# PA14_14290 – GST N-terminal domain-containing protein in Pseudomonas aeruginosa

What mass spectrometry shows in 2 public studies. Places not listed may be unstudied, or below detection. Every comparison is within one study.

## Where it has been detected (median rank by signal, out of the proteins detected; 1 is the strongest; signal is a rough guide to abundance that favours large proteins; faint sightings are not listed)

- pellicle biofilm	no. 420 of 1800 (1 study)

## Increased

- Pseudomonas aeruginosa UCBPP-PA14 cells in MOPS minimal medium | 24 h carbon starvation (after nitrogen starvation) vs 48 h nitrogen starvation | 1.9× (n=4)
- Pseudomonas aeruginosa UCBPP-PA14 cells in MOPS minimal medium | nutrient-replete growth vs 48 h nitrogen starvation | 3.1× (n=4)